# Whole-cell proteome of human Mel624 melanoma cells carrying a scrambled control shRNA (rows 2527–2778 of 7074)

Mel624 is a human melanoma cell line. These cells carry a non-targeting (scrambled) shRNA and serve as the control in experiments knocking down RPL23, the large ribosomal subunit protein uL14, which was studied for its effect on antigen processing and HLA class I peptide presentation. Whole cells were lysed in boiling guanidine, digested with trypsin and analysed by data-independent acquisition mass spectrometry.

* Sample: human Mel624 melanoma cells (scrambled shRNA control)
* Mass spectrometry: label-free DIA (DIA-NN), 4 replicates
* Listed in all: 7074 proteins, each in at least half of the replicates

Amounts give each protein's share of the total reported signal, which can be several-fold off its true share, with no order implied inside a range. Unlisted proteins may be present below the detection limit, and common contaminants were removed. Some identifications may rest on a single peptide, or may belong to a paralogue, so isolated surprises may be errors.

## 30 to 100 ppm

| Gene | Protein id | Description |
| --- | --- | --- |
| ACADVL | P49748 | Very long-chain specific acyl-CoA dehydrogenase, mitochondrial |
| ADSL | P30566 | Adenylosuccinate lyase |
| AGRN | O00468 | Agrin |
| AKAP1 | Q92667 | A-kinase anchor protein 1, mitochondrial |
| ALG13 | Q9NP73 | UDP-N-acetylglucosamine transferase subunit ALG13 |
| ANTXR1 | Q9H6X2 | Anthrax toxin receptor 1 |
| APOOL | Q6UXV4 | MICOS complex subunit MIC27 |
| ARL6IP6 | Q8N6S5 | ADP-ribosylation factor-like protein 6-interacting protein 6 |
| ASB6 | Q9NWX5 | Ankyrin repeat and SOCS box protein 6 |
| ASXL2 | Q76L83 | Putative Polycomb group protein ASXL2 |
| B3GAT3 | O94766 | Galactosylgalactosylxylosylprotein 3-beta-glucuronosyltransferase 3 |
| BAZ2A | Q9UIF9 | Bromodomain adjacent to zinc finger domain protein 2A |
| BCKDHA | P12694 | 2-oxoisovalerate dehydrogenase subunit alpha, mitochondrial |
| BEND3 | Q5T5X7 | BEN domain-containing protein 3 |
| BET1 | O15155 | BET1 homolog |
| BPHL | Q86WA6 | Serine hydrolase BPHL |
| CA14 | Q9ULX7 | Carbonic anhydrase 14 |
| CAPNS1 | P04632 | Calpain small subunit 1 |
| CARHSP1 | Q9Y2V2 | Calcium-regulated heat-stable protein 1 |
| CARS1 | P49589 | Cysteine--tRNA ligase, cytoplasmic |
| CBLL1 | Q75N03 | E3 ubiquitin-protein ligase Hakai |
| CCDC9 | Q9Y3X0 | Coiled-coil domain-containing protein 9 |
| CDCA8 | Q53HL2 | Borealin |
| CDH2 | P19022 | Cadherin-2 |
| CDIPT | O14735 | CDP-diacylglycerol--inositol 3-phosphatidyltransferase |
| CDKN2AIP | Q9NXV6 | CDKN2A-interacting protein |
| CFAP20 | Q9Y6A4 | Cilia- and flagella-associated protein 20 |
| CFL2 | Q9Y281 | Cofilin-2 |
| CGGBP1 | Q9UFW8 | CGG triplet repeat-binding protein 1 |
| CHMP2B | Q9UQN3 | Charged multivesicular body protein 2b |
| CIAPIN1 | Q6FI81 | Anamorsin |
| CIT | O14578 | Citron Rho-interacting kinase |
| CLIC4 | Q9Y696 | Chloride intracellular channel protein 4 |
| CLN6 | Q9NWW5 | Ceroid-lipofuscinosis neuronal protein 6 |
| CMAS | Q8NFW8 | N-acylneuraminate cytidylyltransferase |
| COPB2 | P35606 | Coatomer subunit beta' |
| COX20 | Q5RI15 | Cytochrome c oxidase assembly protein COX20, mitochondrial |
| CPD | O75976 | Carboxypeptidase D |
| CPNE3 | O75131 | Copine-3 |
| CPSF3 | Q9UKF6 | Cleavage and polyadenylation specificity factor subunit 3 |
| CSNK1A1 | P48729 | Casein kinase I isoform alpha |
| CTBP1 | Q13363 | C-terminal-binding protein 1 |
| CYP51A1 | Q16850 | Lanosterol 14-alpha demethylase |
| DAXX | Q9UER7 | Death domain-associated protein 6 |
| DCAF1 | Q9Y4B6 | DDB1- and CUL4-associated factor 1 |
| DDX19A | Q9NUU7 | ATP-dependent RNA helicase DDX19A |
| DDX51 | Q8N8A6 | ATP-dependent RNA helicase DDX51 |
| DDX6 | P26196 | Probable ATP-dependent RNA helicase DDX6 |
| DHODH | Q02127 | Dihydroorotate dehydrogenase (quinone), mitochondrial |
| DHRS4 | Q9BTZ2 | Dehydrogenase/reductase SDR family member 4 |
| DHRS7 | Q9Y394 | Dehydrogenase/reductase SDR family member 7 |
| DHX29 | Q7Z478 | ATP-dependent RNA helicase DHX29 |
| DNAJB14 | Q8TBM8 | DnaJ homolog subfamily B member 14 |
| DNAJC10 | Q8IXB1 | DnaJ homolog subfamily C member 10 |
| DNAJC13 | O75165 | DnaJ homolog subfamily C member 13 |
| DNAJC7 | Q99615 | DnaJ homolog subfamily C member 7 |
| DPYSL3 | Q14195 | Dihydropyrimidinase-related protein 3 |
| EDC4 | Q6P2E9 | Enhancer of mRNA-decapping protein 4 |
| EI24 | O14681 | Etoposide-induced protein 2.4 homolog |
| EIF1 | P41567 | Eukaryotic translation initiation factor 1 |
| ERBIN | Q96RT1 | Erbin |
| ERC1 | Q8IUD2 | ELKS/Rab6-interacting/CAST family member 1 |
| ERGIC1 | Q969X5 | Endoplasmic reticulum-Golgi intermediate compartment protein 1 |
| EXOSC3 | Q9NQT5 | Exosome complex component RRP40 |
| EXOSC7 | Q15024 | Exosome complex component RRP42 |
| FAM50A/FAM50B | Q14320 | Protein FAM50A |
| FARP1 | Q9Y4F1 | FERM, ARHGEF and pleckstrin domain-containing protein 1 |
| FARSA | Q9Y285 | Phenylalanine--tRNA ligase alpha subunit |
| FARSB | Q9NSD9 | Phenylalanine--tRNA ligase beta subunit |
| FASTKD5 | Q7L8L6 | FAST kinase domain-containing protein 5, mitochondrial |
| FBLL1/FBL | A6NHQ2 | RNA 2'-O-methyltransferase FBLL1 |
| FDFT1 | P37268 | Squalene synthase |
| FLII | Q13045 | Protein flightless-1 homolog |
| FMC1 | Q96HJ9 | Protein FMC1 homolog |
| FXR2/FMR1 | P51116 | RNA-binding protein FXR2 |
| FYN/YES1/SRC | P06241 | Tyrosine-protein kinase Fyn |
| FYTTD1 | Q96QD9 | UAP56-interacting factor |
| GDAP1 | Q8TB36 | Ganglioside-induced differentiation-associated protein 1 |
| GGCT | O75223 | Gamma-glutamylcyclotransferase |
| GHDC | Q8N2G8 | GH3 domain-containing protein |
| GLRX3 | O76003 | Glutaredoxin-3 |
| GNG7 | O60262 | Guanine nucleotide-binding protein G(I)/G(S)/G(O) subunit gamma-7 |
| GOLGA1 | Q92805 | Golgin subfamily A member 1 |
| GPAT3/GPAT4 | Q53EU6 | Glycerol-3-phosphate acyltransferase 3 |
| GPRC5B | Q9NZH0 | G-protein coupled receptor family C group 5 member B |
| GRHPR | Q9UBQ7 | Glyoxylate reductase/hydroxypyruvate reductase |
| GUSB | P08236 | Beta-glucuronidase |
| GYG1 | P46976 | Glycogenin-1 |
| GYS1 | P13807 | Glycogen [starch] synthase, muscle |
| HARS2 | P49590 | Histidine--tRNA ligase, mitochondrial |
| HIGD2A | Q9BW72 | HIG1 domain family member 2A, mitochondrial |
| HSD17B11 | Q8NBQ5 | Estradiol 17-beta-dehydrogenase 11 |
| HSDL2 | Q6YN16 | Hydroxysteroid dehydrogenase-like protein 2 |
| HSPG2 | P98160 | Basement membrane-specific heparan sulfate proteoglycan core protein |
| IFIT3 | O14879 | Interferon-induced protein with tetratricopeptide repeats 3 |
| ILKAP | Q9H0C8 | Integrin-linked kinase-associated serine/threonine phosphatase 2C |
| INTS11 | Q5TA45 | Integrator complex subunit 11 |
| ITPR2/ITPR3/ITPR1 | Q14571 | Inositol 1,4,5-trisphosphate-gated calcium channel ITPR2 |
| ITPRIPL2 | Q3MIP1 | Inositol 1,4,5-trisphosphate receptor-interacting protein-like 2 |
| JPT2 | Q9H910 | Jupiter microtubule associated homolog 2 |
| KAT7 | O95251 | Histone acetyltransferase KAT7 |
| KCT2 | Q8NC54 | Keratinocyte-associated transmembrane protein 2 |
| KIAA0586 | Q9BVV6 | Protein TALPID3 |
| KPNA1 | P52294 | Importin subunit alpha-5 |
| LAMTOR3 | Q9UHA4 | Ragulator complex protein LAMTOR3 |
| LZTS1 | Q9Y250 | Leucine zipper putative tumor suppressor 1 |
| MAGED2 | Q9UNF1 | Melanoma-associated antigen D2 |
| MAIP1 | Q8WWC4 | m-AAA protease-interacting protein 1, mitochondrial |
| MAN1A2 | O60476 | Mannosyl-oligosaccharide 1,2-alpha-mannosidase IB |
| MAN2B1 | O00754 | Lysosomal alpha-mannosidase |
| MAP1LC3B2/MAP1LC3B | A6NCE7 | Microtubule-associated protein 1 light chain 3 beta 2 |
| MAPK3/MAPK1 | P27361 | Mitogen-activated protein kinase 3 |
| MARS2 | Q96GW9 | Methionine--tRNA ligase, mitochondrial |
| MAT2B | Q9NZL9 | Methionine adenosyltransferase 2 subunit beta |
| MCFD2 | Q8NI22 | Multiple coagulation factor deficiency protein 2 |
| MED17 | Q9NVC6 | Mediator of RNA polymerase II transcription subunit 17 |
| MED29 | Q9NX70 | Mediator of RNA polymerase II transcription subunit 29 |
| MEF2D | Q14814 | Myocyte-specific enhancer factor 2D |
| MEPCE | Q7L2J0 | 7SK snRNA methylphosphate capping enzyme |
| MMGT1 | Q8N4V1 | ER membrane protein complex subunit 5 |
| MMTAG2 | Q9BU76 | Multiple myeloma tumor-associated protein 2 |
| MOXD1 | Q6UVY6 | DBH-like monooxygenase protein 1 |
| MPHOSPH6 | Q99547 | M-phase phosphoprotein 6 |
| MPP2/PALS2 | Q14168 | MAGUK p55 subfamily member 2 |
| MRM3 | Q9HC36 | rRNA methyltransferase 3, mitochondrial |
| MRPL3 | P09001 | Large ribosomal subunit protein uL3m |
| NAGA | P17050 | Alpha-N-acetylgalactosaminidase |
| NEPRO | Q6NW34 | Nucleolus and neural progenitor protein |
| NFXL1 | Q6ZNB6 | NF-X1-type zinc finger protein NFXL1 |
| NLE1 | Q9NVX2 | Notchless protein homolog 1 |
| NMD3 | Q96D46 | 60S ribosomal export protein NMD3 |
| NSMCE3 | Q96MG7 | Non-structural maintenance of chromosomes element 3 homolog |
| NSUN4 | Q96CB9 | 5-cytosine rRNA methyltransferase NSUN4 |
| NUP160 | Q12769 | Nuclear pore complex protein Nup160 |
| NUP210 | Q8TEM1 | Nuclear pore membrane glycoprotein 210 |
| OGT | O15294 | UDP-N-acetylglucosamine--peptide N-acetylglucosaminyltransferase 110 kDa subunit |
| OXSR1 | O95747 | Serine/threonine-protein kinase OSR1 |
| PAIP1 | Q9H074 | Polyadenylate-binding protein-interacting protein 1 |
| PAK2 | Q13177 | Serine/threonine-protein kinase PAK 2 |
| PAXBP1 | Q9Y5B6 | PAX3- and PAX7-binding protein 1 |
| PCCA | P05165 | Propionyl-CoA carboxylase alpha chain, mitochondrial |
| PDP1 | Q9P0J1 | [Pyruvate dehydrogenase [acetyl-transferring]]-phosphatase 1, mitochondrial |
| PDPR | Q8NCN5 | Pyruvate dehydrogenase phosphatase regulatory subunit, mitochondrial |
| PDXDC1 | Q6P996 | Pyridoxal-dependent decarboxylase domain-containing protein 1 |
| PET117 | Q6UWS5 | Protein PET117 homolog, mitochondrial |
| PFDN1 | O60925 | Prefoldin subunit 1 |
| PHLDB2 | Q86SQ0 | Pleckstrin homology-like domain family B member 2 |
| PI4K2A | Q9BTU6 | Phosphatidylinositol 4-kinase type 2-alpha |
| PIGB | Q92521 | GPI alpha-1,2-mannosyltransferase 3 |
| PITRM1 | Q5JRX3 | Presequence protease, mitochondrial |
| PLP1 | P60201 | Myelin proteolipid protein |
| PPFIA3/PPFIA1 | O75145 | Liprin-alpha-3 |
| PPFIBP1/PPFIBP2 | Q86W92 | Liprin-beta-1 |
| PPT2 | Q9UMR5 | Lysosomal thioesterase PPT2 |
| PRMT1 | Q99873 | Protein arginine N-methyltransferase 1 |
| PRORP | O15091 | Mitochondrial ribonuclease P catalytic subunit |
| PSEN1/PSEN2 | P49768 | Presenilin-1 |
| PSMB5 | P28074 | Proteasome subunit beta type-5 |
| PUM2 | Q8TB72 | Pumilio homolog 2 |
| PURA | Q00577 | Transcriptional activator protein Pur-alpha |
| PUS7 | Q96PZ0 | Pseudouridylate synthase 7 homolog |
| QPCTL | Q9NXS2 | Glutaminyl-peptide cyclotransferase-like protein |
| QTRT1 | Q9BXR0 | Queuine tRNA-ribosyltransferase catalytic subunit 1 |
| RAB12 | Q6IQ22 | Ras-related protein Rab-12 |
| RAI14 | Q9P0K7 | Ankycorbin |
| RBM41 | Q96IZ5 | RNA-binding protein 41 |
| RBM45 | Q8IUH3 | RNA-binding protein 45 |
| RBM6 | P78332 | RNA-binding protein 6 |
| RCOR1 | Q9UKL0 | REST corepressor 1 |
| RELB | Q01201 | Transcription factor RelB |
| RFC3 | P40938 | Replication factor C subunit 3 |
| RP9 | Q8TA86 | Retinitis pigmentosa 9 protein |
| RPRD1B | Q9NQG5 | Regulation of nuclear pre-mRNA domain-containing protein 1B |
| RRP36 | Q96EU6 | Ribosomal RNA processing protein 36 homolog |
| RSU1 | Q15404 | Ras suppressor protein 1 |
| RTF2 | Q9BY42 | Replication termination factor 2 |
| SARS1 | P49591 | Serine--tRNA ligase, cytoplasmic |
| SCAF1 | Q9H7N4 | Splicing factor, arginine/serine-rich 19 |
| SCARF2 | Q96GP6 | Scavenger receptor class F member 2 |
| SCD | O00767 | Stearoyl-CoA desaturase |
| SEC13 | P55735 | Protein SEC13 homolog |
| SEC31A | O94979 | Protein transport protein Sec31A |
| SEH1L | Q96EE3 | Nucleoporin SEH1 |
| SEL1L | Q9UBV2 | Protein sel-1 homolog 1 |
| SH3PXD2B | A1X283 | SH3 and PX domain-containing protein 2B |
| SIPA1L1 | O43166 | Signal-induced proliferation-associated 1-like protein 1 |
| SLC25A10 | Q9UBX3 | Mitochondrial dicarboxylate carrier |
| SLC25A19 | Q9HC21 | Mitochondrial thiamine pyrophosphate carrier |
| SLC26A6 | Q9BXS9 | Solute carrier family 26 member 6 |
| SLU7 | O95391 | Pre-mRNA-splicing factor SLU7 |
| SMS | P52788 | Spermine synthase |
| SNAP25 | P60880 | Synaptosomal-associated protein 25 |
| SNAP29 | O95721 | Synaptosomal-associated protein 29 |
| SNRNP27 | Q8WVK2 | U4/U6.U5 small nuclear ribonucleoprotein 27 kDa protein |
| SNX2/SNX1 | O60749 | Sorting nexin-2 |
| SOX10 | P56693 | Transcription factor SOX-10 |
| SP100/SP140L | P23497 | Nuclear autoantigen Sp-100 |
| SPG21 | Q9NZD8 | Maspardin |
| SPPL2A | Q8TCT8 | Signal peptide peptidase-like 2A |
| SPRED1 | Q7Z699 | Sprouty-related, EVH1 domain-containing protein 1 |
| SPTB/SPTBN1 | P11277 | Spectrin beta chain, erythrocytic |
| SPTBN4 | Q9H254 | Spectrin beta chain, non-erythrocytic 4 |
| SREK1 | Q8WXA9 | Splicing regulatory glutamine/lysine-rich protein 1 |
| STAG2/STAG1 | Q8N3U4 | Cohesin subunit SA-2 |
| STRBP | Q96SI9 | Spermatid perinuclear RNA-binding protein |
| STX16 | O14662 | Syntaxin-16 |
| STX8 | Q9UNK0 | Syntaxin-8 |
| SUMF1 | Q8NBK3 | Formylglycine-generating enzyme |
| SUPT6H | Q7KZ85 | Transcription elongation factor SPT6 |
| SYT11 | Q9BT88 | Synaptotagmin-11 |
| TADA3 | O75528 | Transcriptional adapter 3 |
| TASOR | Q9UK61 | Protein TASOR |
| TBC1D5 | Q92609 | TBC1 domain family member 5 |
| TFAP4 | Q01664 | Transcription factor AP-4 |
| TFG | Q92734 | Protein TFG |
| THOC2 | Q8NI27 | THO complex subunit 2 |
| THOC3 | Q96J01 | THO complex subunit 3 |
| TIMM29 | Q9BSF4 | Mitochondrial import inner membrane translocase subunit Tim29 |
| TIMP2 | P16035 | Metalloproteinase inhibitor 2 |
| TMA7 | Q9Y2S6 | Translation machinery-associated protein 7 |
| TMEM126A | Q9H061 | Transmembrane protein 126A |
| TMEM165 | Q9HC07 | Putative divalent cation/proton antiporter TMEM165 |
| TMEM181 | Q9P2C4 | Transmembrane protein 181 |
| TMEM9B/TMEM9 | Q9NQ34 | Transmembrane protein 9B |
| TMF1 | P82094 | TATA element modulatory factor |
| TMSB4X/TMSB10 | P62328 | Thymosin beta-4 |
| TOE1 | Q96GM8 | Target of EGR1 protein 1 |
| TOR1AIP2 | Q8NFQ8 | Torsin-1A-interacting protein 2 |
| TPD52L2 | O43399 | Tumor protein D54 |
| TRABD | Q9H4I3 | TraB domain-containing protein |
| TRIP12 | Q14669 | E3 ubiquitin-protein ligase TRIP12 |
| TRRAP | Q9Y4A5 | Transformation/transcription domain-associated protein |
| TSPY9/TSPY2/TSPY3/… | A0A494C1R9 | Testis-specific Y-encoded protein 9 |
| TST | Q16762 | Thiosulfate sulfurtransferase |
| TTLL12 | Q14166 | Tubulin--tyrosine ligase-like protein 12 |
| TWF1 | Q12792 | Twinfilin-1 |
| TYR | P14679 | Tyrosinase |
| UBA2 | Q9UBT2 | SUMO-activating enzyme subunit 2 |
| UBE2D3/UBE2D2 | P61077 | Ubiquitin-conjugating enzyme E2 D3 |
| UBE2Z | Q9H832 | Ubiquitin-conjugating enzyme E2 Z |
| UBQLN2/UBQLN1 | Q9UHD9 | Ubiquilin-2 |
| UFD1 | Q92890 | Ubiquitin recognition factor in ER-associated degradation protein 1 |
| UFSP2 | Q9NUQ7 | Ufm1-specific protease 2 |
| UQCC1 | Q9NVA1 | Ubiquinol-cytochrome c reductase complex assembly factor 1 |
| WARS2 | Q9UGM6 | Tryptophan--tRNA ligase, mitochondrial |
| WFIKKN2 | Q8TEU8 | WAP, Kazal, immunoglobulin, Kunitz and NTR domain-containing protein 2 |
| WIZ | O95785 | Protein Wiz |
| XPO4 | Q9C0E2 | Exportin-4 |
| YIPF4 | Q9BSR8 | Protein YIPF4 |
| YIPF5 | Q969M3 | Protein YIPF5 |
| YY1 | P25490 | Transcriptional repressor protein YY1 |
| ZNF22 | P17026 | Zinc finger protein 22 |